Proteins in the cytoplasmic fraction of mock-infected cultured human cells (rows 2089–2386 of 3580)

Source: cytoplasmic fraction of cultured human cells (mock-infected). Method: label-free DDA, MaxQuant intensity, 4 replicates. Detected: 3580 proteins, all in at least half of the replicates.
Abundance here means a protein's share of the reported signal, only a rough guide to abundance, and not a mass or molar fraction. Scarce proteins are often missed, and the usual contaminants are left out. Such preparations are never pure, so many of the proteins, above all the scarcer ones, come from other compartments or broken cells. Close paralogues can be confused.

| rank | gene | abundance (ppm) | annotated in |
| --- | --- | --- | --- |
| 2089 | MRPL16 | 31 | mitochondrion |
| 2090 | HLA-B | 30 | cell membrane and endoplasmic reticulum |
| 2091 | CHID1 | 30 | secreted and lysosome |
| 2092 | EXOSC6 | 30 | cytoplasm and nucleus |
| 2093 | TMEM205 | 30 | membrane |
| 2094 | PPP4R3A | 30 | cytoplasm and cytoskeleton |
| 2095 | ASCC1 | 30 | nucleus |
| 2096 | SERPINB1 | 30 | secreted and cytoplasm |
| 2097 | UBA5 | 30 | cytoplasm and nucleus |
| 2098 | BCAS2 | 30 | nucleus and nucleolus |
| 2099 | NUP43 | 30 | chromosome and centromere |
| 2100 | RBM25 | 30 | nucleus and cytoplasm |
| 2101 | IBA57 | 30 | mitochondrion |
| 2102 | SCAF4 | 30 | nucleus |
| 2103 | S100A11 | 30 | cytoplasm and nucleus |
| 2104 | SNRPG/SNRPGP15 | 30 | cytoplasm and cytosol |
| 2105 | RPP30 | 30 | nucleus and nucleolus |
| 2106 | WDR70 | 30 |  |
| 2107 | OTUD5 | 30 | nucleus |
| 2108 | WDR26 | 30 | cytoplasm and nucleus |
| 2109 | RAB3GAP1 | 30 | cytoplasm and endoplasmic reticulum |
| 2110 | HDHD5 | 30 |  |
| 2111 | CMBL | 30 | cytoplasm and cytosol |
| 2112 | RAB35 | 30 | cell membrane and membrane |
| 2113 | SMAP1 | 30 | cell membrane |
| 2114 | TRUB1 | 30 | nucleus and cytoplasm |
| 2115 | DST | 30 | cytoplasm and cytoskeleton |
| 2116 | RAB11FIP1 | 30 | recycling endosome and cytoplasmic vesicle |
| 2117 | OSGEP | 30 | cytoplasm and nucleus |
| 2118 | DDX23 | 30 | nucleus and chromosome |
| 2119 | SNAP29 | 30 | cytoplasm and Golgi |
| 2120 | BCKDHA | 29 | mitochondrion |
| 2121 | PRPF38B | 29 | nucleus |
| 2122 | DCAF1 | 29 | cytoplasm and nucleus |
| 2123 | EIF2B2 | 29 | cytoplasm and cytosol |
| 2124 | GK/GK3 | 29 | mitochondrion and nucleus |
| 2125 | MDC1 | 29 | nucleus and chromosome |
| 2126 | JAGN1 | 29 | endoplasmic reticulum |
| 2127 | NCSTN | 29 | membrane and cytoplasmic vesicle membrane |
| 2128 | QKI | 29 | nucleus and cytoplasm |
| 2129 | FTO | 29 | nucleus and cytoplasm |
| 2130 | CCAR1 | 29 | cytoplasm and perinuclear region |
| 2131 | PRPF3 | 29 | nucleus |
| 2132 | TRMT1L | 29 | nucleus and nucleolus |
| 2133 | CHMP1A | 29 | cytoplasm and endosome membrane |
| 2134 | PDCD2L | 29 |  |
| 2135 | ARMC6 | 29 |  |
| 2136 | EMC8 | 29 | endoplasmic reticulum |
| 2137 | ANKLE2 | 29 | endoplasmic reticulum |
| 2138 | MCRIP1 | 29 | nucleus and cytoplasm |
| 2139 | TMED4 | 28 | endoplasmic reticulum |
| 2140 | GINS4 | 28 | nucleus and chromosome |
| 2141 | GNB2 | 28 | cytoplasm and perinuclear region |
| 2142 | DDX54 | 28 | nucleus and nucleolus |
| 2143 | NEK9 | 28 | cytoplasm and nucleus |
| 2144 | TBCD | 28 | cell junction and tight junction |
| 2145 | PDLIM3 | 28 | cytoplasm and myofibril |
| 2146 | SUMF2 | 28 | endoplasmic reticulum |
| 2147 | AKT2 | 28 | cytoplasm and nucleus |
| 2148 | CDK6 | 28 | cytoplasm and nucleus |
| 2149 | SCYL1 | 28 | cytoplasm and cytoskeleton |
| 2150 | WASHC2A/WASHC2C | 28 | early endosome membrane and cell membrane |
| 2151 | CD9 | 28 | cell membrane and membrane |
| 2152 | HAGH | 28 | mitochondrion and cytoplasm |
| 2153 | GNS | 28 | lysosome |
| 2154 | ARPC1B | 28 | cytoplasm and cytoskeleton |
| 2155 | EXOC7 | 28 | cytoplasm and cytosol |
| 2156 | GMPPB | 28 | cytoplasm |
| 2157 | UPF2 | 28 | cytoplasm and perinuclear region |
| 2158 | WDR18 | 28 | nucleus and nucleolus |
| 2159 | ZNF622 | 28 | cytoplasm and nucleus |
| 2160 | MEMO1 | 28 |  |
| 2161 | S100A13 | 28 | cytoplasm and secreted |
| 2162 | TUBGCP3 | 28 | cytoplasm and cytoskeleton |
| 2163 | TBK1 | 28 | cytoplasm |
| 2164 | PYCR3 | 27 | cytoplasm |
| 2165 | CNOT3 | 27 | cytoplasm and nucleus |
| 2166 | CBX1 | 27 | nucleus |
| 2167 | NUP62 | 27 | nucleus and nuclear pore complex |
| 2168 | MRPL22 | 27 | mitochondrion |
| 2169 | FOXC1 | 27 | nucleus |
| 2170 | TMX2 | 27 | endoplasmic reticulum and mitochondrion |
| 2171 | OSBPL11 | 27 | late endosome membrane and Golgi |
| 2172 | MPC2 | 27 | mitochondrion |
| 2173 | ASPH | 27 | endoplasmic reticulum and sarcoplasmic reticulum membrane |
| 2174 | CNOT2 | 27 | cytoplasm and nucleus |
| 2175 | POP1 | 27 | nucleus and nucleolus |
| 2176 | KPNA1 | 27 | cytoplasm and nucleus |
| 2177 | ADPGK | 27 | secreted |
| 2178 | TRABD | 27 |  |
| 2179 | ACOT9 | 27 | mitochondrion |
| 2180 | NOP14 | 27 | nucleus and nucleolus |
| 2181 | ELMOD2 | 27 |  |
| 2182 | UBE2E1/UBE2E2/UBE2E3 | 27 | nucleus |
| 2183 | PHF6 | 27 | nucleus and nucleolus |
| 2184 | POLR2A | 27 | nucleus and cytoplasm |
| 2185 | SIRT2 | 27 | nucleus and cytoplasm |
| 2186 | ARIH2 | 27 | nucleus and cytoplasm |
| 2187 | POLR2C | 27 | nucleus |
| 2188 | ORC2 | 27 | nucleus |
| 2189 | ATP6V0D1 | 27 | membrane and lysosome |
| 2190 | LAMB1 | 26 | secreted and extracellular space |
| 2191 | SPC25 | 26 | nucleus and chromosome |
| 2192 | DHPS | 26 |  |
| 2193 | MRPL1 | 26 | mitochondrion |
| 2194 | TM9SF4 | 26 | membrane and Golgi |
| 2195 | AP2M1 | 26 | cell membrane and membrane |
| 2196 | HNRNPUL2 | 26 | nucleus |
| 2197 | NELFCD | 26 | nucleus |
| 2198 | PRKAB1 | 26 |  |
| 2199 | GRAMD1A | 26 | endoplasmic reticulum and cell membrane |
| 2200 | CASK | 26 | nucleus and cytoplasm |
| 2201 | LPP | 26 | nucleus and cytoplasm |
| 2202 | LRRC41 | 26 |  |
| 2203 | FLOT1 | 26 | cell membrane and endosome |
| 2204 | STXBP3 | 26 | cytoplasm and cytosol |
| 2205 | MXRA7 | 26 | membrane |
| 2206 | PICALM | 26 | cell membrane and membrane |
| 2207 | LMNA | 26 | nucleus and nucleoplasm |
| 2208 | QSOX2 | 26 | membrane and secreted |
| 2209 | WDR5 | 26 | nucleus |
| 2210 | CCDC12 | 26 |  |
| 2211 | HGH1 | 26 |  |
| 2212 | NDUFB4 | 26 | mitochondrion |
| 2213 | RHOG | 26 | cell membrane |
| 2214 | KPNA4 | 26 | cytoplasm and nucleus |
| 2215 | ITCH | 26 | cell membrane and cytoplasm |
| 2216 | ATL2 | 25 | endoplasmic reticulum |
| 2217 | CDC16 | 25 | cytoplasm and cytoskeleton |
| 2218 | BIRC6 | 25 | Golgi and endosome |
| 2219 | POLRMT | 25 | mitochondrion |
| 2220 | UNG | 25 | mitochondrion and nucleus |
| 2221 | TERF2IP | 25 | nucleus and cytoplasm |
| 2222 | FECH | 25 | mitochondrion |
| 2223 | UBXN4 | 25 | endoplasmic reticulum and nucleus |
| 2224 | AAGAB | 25 | cytoplasm and cytosol |
| 2225 | FLAD1 | 25 | mitochondrion and cytoplasm |
| 2226 | MRPS33 | 25 | mitochondrion |
| 2227 | COMT | 25 | cytoplasm and cell membrane |
| 2228 | UNC119B | 25 | cell projection and cilium |
| 2229 | MRPL17 | 25 | mitochondrion |
| 2230 | WASF2 | 25 | cytoplasm and cytoskeleton |
| 2231 | PCLAF | 25 | nucleus and cytoplasm |
| 2232 | AKAP8L | 25 | nucleus and pml body |
| 2233 | MRPL55 | 25 | mitochondrion |
| 2234 | TFIP11 | 25 | cytoplasm and nucleus |
| 2235 | MRFAP1 | 25 | nucleus and cytoplasm |
| 2236 | FADS2 | 25 | endoplasmic reticulum |
| 2237 | TMED1 | 25 | cell membrane and endoplasmic reticulum |
| 2238 | UBQLN4 | 25 | nucleus and cytoplasm |
| 2239 | MRPL9 | 25 | mitochondrion |
| 2240 | MRPS5 | 25 | mitochondrion |
| 2241 | TRMT2A | 25 | cytoplasm and cytosol |
| 2242 | PPM1B | 25 | cytoplasm and cytosol |
| 2243 | MAGT1 | 25 | cell membrane and endoplasmic reticulum |
| 2244 | PNO1 | 25 | nucleus and nucleolus |
| 2245 | PSPH | 25 | cytoplasm and cytosol |
| 2246 | NDUFB3 | 25 | mitochondrion |
| 2247 | MRPL40 | 24 | mitochondrion |
| 2248 | NELFB | 24 | nucleus |
| 2249 | TIMM8A | 24 | mitochondrion |
| 2250 | DACH1 | 24 | nucleus |
| 2251 | MSI2 | 24 | cytoplasm |
| 2252 | DIP2B | 24 | cell projection and dendrite |
| 2253 | MTPAP | 24 | cytoplasm and mitochondrion |
| 2254 | ZC3HC1 | 24 | nucleus |
| 2255 | PLOD2 | 24 | rough endoplasmic reticulum membrane |
| 2256 | LSR | 24 | cell membrane and cell junction |
| 2257 | YY1 | 24 | nucleus |
| 2258 | EGLN1 | 24 | cytoplasm and nucleus |
| 2259 | TTC4 | 24 | nucleus and nucleoplasm |
| 2260 | COPS7A | 24 | cytoplasm and nucleus |
| 2261 | ATP6V0A1 | 24 | cytoplasmic vesicle and clathrin-coated vesicle membrane |
| 2262 | EEF1A2 | 24 | endoplasmic reticulum |
| 2263 | NUDT4 | 24 | cytoplasm |
| 2264 | M6PR | 24 | lysosome |
| 2265 | REPS1 | 24 | membrane and clathrin-coated pit |
| 2266 | PBDC1 | 24 |  |
| 2267 | WDR11 | 24 | cytoplasm and cytoskeleton |
| 2268 | FN3KRP | 24 |  |
| 2269 | NCAPD3 | 24 | nucleus |
| 2270 | MCAT | 24 | mitochondrion |
| 2271 | PRKAR2B | 24 | cytoplasm and cell membrane |
| 2272 | FKBP11 | 24 | membrane |
| 2273 | SOAT1 | 24 | endoplasmic reticulum |
| 2274 | NUDT1 | 24 | cytoplasm and cytosol |
| 2275 | VKORC1L1 | 24 | endoplasmic reticulum |
| 2276 | SNAP23 | 24 | cell membrane and synapse |
| 2277 | NXN | 24 | cytoplasm and cytosol |
| 2278 | VPS36 | 24 | cytoplasm and endosome |
| 2279 | TJP1 | 24 | cell membrane and cell junction |
| 2280 | RNASEH2C | 24 | nucleus |
| 2281 | GNA11 | 24 | cell membrane and cytoplasm |
| 2282 | CPT2 | 24 | mitochondrion |
| 2283 | ILK | 24 | cell junction and focal adhesion |
| 2284 | HTT | 24 | cytoplasm and nucleus |
| 2285 | PPP2R1B | 24 |  |
| 2286 | FDXR | 24 | mitochondrion |
| 2287 | SNX27 | 24 | early endosome membrane and cytoplasm |
| 2288 | NADK2 | 24 | mitochondrion |
| 2289 | HNRNPLL | 24 |  |
| 2290 | RIOK2 | 23 | cytoplasm |
| 2291 | GSN | 23 | cytoplasm and cytoskeleton |
| 2292 | TRIM33 | 23 | nucleus |
| 2293 | CTSB | 23 | lysosome and melanosome |
| 2294 | UBR7 | 23 |  |
| 2295 | ELP2 | 23 | cytoplasm and nucleus |
| 2296 | ILKAP | 23 | cytoplasm |
| 2297 | ALKBH5 | 23 | nucleus |
| 2298 | EIF2B5 | 23 | cytoplasm and cytosol |
| 2299 | LARP4B | 23 | cytoplasm and cytosol |
| 2300 | TRIP12 | 23 | nucleus and nucleoplasm |
| 2301 | TRA2B | 23 | nucleus |
| 2302 | MICALL1 | 23 | recycling endosome membrane and late endosome membrane |
| 2303 | METTL2B | 23 | cytoplasm |
| 2304 | MORF4L1 | 23 | nucleus |
| 2305 | SLC39A14 | 23 | cell membrane and apical cell membrane |
| 2306 | USP19 | 23 | endoplasmic reticulum |
| 2307 | MRPL38 | 23 | mitochondrion |
| 2308 | TNPO2 | 23 | cytoplasm and nucleus |
| 2309 | RBM22 | 23 | nucleus and cytoplasm |
| 2310 | DLG1 | 23 | cell membrane and basolateral cell membrane |
| 2311 | IKBIP | 23 | endoplasmic reticulum |
| 2312 | MRPS26 | 23 | mitochondrion |
| 2313 | MAP2K4 | 23 | cytoplasm and nucleus |
| 2314 | STAG2 | 23 | nucleus and chromosome |
| 2315 | PON2 | 23 | membrane |
| 2316 | KIF23 | 23 | nucleus and cytoplasm |
| 2317 | MRPS10 | 23 | mitochondrion |
| 2318 | TPP1 | 23 | lysosome and melanosome |
| 2319 | YTHDF3 | 23 | cytoplasm and cytosol |
| 2320 | PRPF31 | 23 | nucleus and cajal body |
| 2321 | LMF2 | 23 | endoplasmic reticulum |
| 2322 | PCYT2 | 23 |  |
| 2323 | PPID | 23 | cytoplasm and nucleus |
| 2324 | LANCL1 | 23 | cytoplasm and cell membrane |
| 2325 | OCLN | 23 | cell membrane and cell junction |
| 2326 | BCAT1 | 23 | cytoplasm |
| 2327 | DOCK7 | 23 | cell projection and axon |
| 2328 | FAM169A | 23 | nucleus |
| 2329 | ACAD9 | 23 | mitochondrion |
| 2330 | GOSR1 | 23 | Golgi |
| 2331 | RNGTT | 23 | nucleus |
| 2332 | RTF2 | 23 | chromosome |
| 2333 | RABGGTA | 23 |  |
| 2334 | NUDCD1 | 23 | cytoplasm and nucleus |
| 2335 | WAC | 22 | nucleus |
| 2336 | ARHGAP1 | 22 | cytoplasm |
| 2337 | RELA | 22 | nucleus and cytoplasm |
| 2338 | CYFIP2 | 22 | cytoplasm and nucleus |
| 2339 | CUL5 | 22 | nucleus |
| 2340 | TKFC | 22 |  |
| 2341 | BUD23 | 22 | nucleus and nucleoplasm |
| 2342 | APP | 22 | cell membrane and membrane |
| 2343 | ANXA6 | 22 | cytoplasm and melanosome |
| 2344 | WDR41 | 22 | cytoplasm |
| 2345 | VAMP7 | 22 | cytoplasmic vesicle and secretory vesicle membrane |
| 2346 | SNX9 | 22 | cytoplasmic vesicle membrane and cell membrane |
| 2347 | RCOR1 | 22 | nucleus |
| 2348 | MRPS16 | 22 | mitochondrion |
| 2349 | MRPL43 | 22 | mitochondrion |
| 2350 | ALDH6A1 | 22 | mitochondrion |
| 2351 | AK3 | 22 | mitochondrion |
| 2352 | CUTC | 22 | cytoplasm and nucleus |
| 2353 | LTN1 | 22 | cytoplasm and cytosol |
| 2354 | MRPS14 | 22 | mitochondrion |
| 2355 | LZTFL1 | 22 | cytoplasm |
| 2356 | MRPL47 | 22 | mitochondrion |
| 2357 | APLP2 | 22 | cell membrane and nucleus |
| 2358 | GIT1 | 22 | cytoplasm and synapse |
| 2359 | PEX19 | 22 | cytoplasm and peroxisome |
| 2360 | GCLC | 22 |  |
| 2361 | APOO | 22 | mitochondrion and secreted |
| 2362 | NFXL1 | 22 | membrane |
| 2363 | NOP2 | 21 | nucleus and nucleolus |
| 2364 | SMG9 | 21 |  |
| 2365 | IFT27 | 21 | cell projection and cilium |
| 2366 | C8orf33 | 21 |  |
| 2367 | SLC7A1 | 21 | cell membrane |
| 2368 | LYPLA2 | 21 | cytoplasm |
| 2369 | SREK1 | 21 | nucleus |
| 2370 | PCYT1A/PCYT1B | 21 | cytoplasm and cytosol |
| 2371 | GLB1 | 21 | lysosome and cytoplasm |
| 2372 | DHX29 | 21 | cytoplasm |
| 2373 | SAP30BP | 21 | nucleus |
| 2374 | DHCR7 | 21 | endoplasmic reticulum |
| 2375 | RGS10 | 21 | cytoplasm and cytosol |
| 2376 | CCDC50 | 21 | cytoplasm |
| 2377 | AP2S1 | 21 | cell membrane and membrane |
| 2378 | ARHGEF7 | 21 | cell junction and focal adhesion |
| 2379 | TMX3 | 21 | endoplasmic reticulum |
| 2380 | PIP4K2A | 21 | cell membrane and nucleus |
| 2381 | ZNRD2 | 21 | cytoplasm |
| 2382 | PDK3 | 21 | mitochondrion |
| 2383 | DNAJC11 | 21 | mitochondrion |
| 2384 | PALLD | 21 | cytoplasm and cytoskeleton |
| 2385 | MGMT | 21 | nucleus |
| 2386 | TMA16 | 21 | nucleus |